== cela1.6 – pancreatic elastase, Danio rerio [Q6AZC0] ==

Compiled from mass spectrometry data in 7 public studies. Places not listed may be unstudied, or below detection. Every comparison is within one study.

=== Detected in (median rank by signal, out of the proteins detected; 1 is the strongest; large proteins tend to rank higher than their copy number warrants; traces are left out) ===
- testis; no. 64 of 1100 (1 study)
- gastrointestinal tract; no. 200 of 1700 (1 study)
- gut; no. 140 of 480 (1 study)
- liver; no. 410 of 3000 (2 studies, 76 to 740)
- sperm; no. 1300 of 4700 (1 study)
- larva; no. 1900 of 6000 (1 study)
- embryo; no. 4100 of 7700 (1 study)

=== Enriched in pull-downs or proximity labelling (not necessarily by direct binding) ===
- AHA-labeled (4 mM, 48 h) vs unlabeled control — BONCAT (DBCO-agarose click) pull-downs from whole zebrafish larvae — 21x (n=3)
- AHA-labeled (12 h, night) vs unlabeled control — BONCAT (DBCO-agarose click) pull-downs from whole zebrafish larvae — 14x (n=3)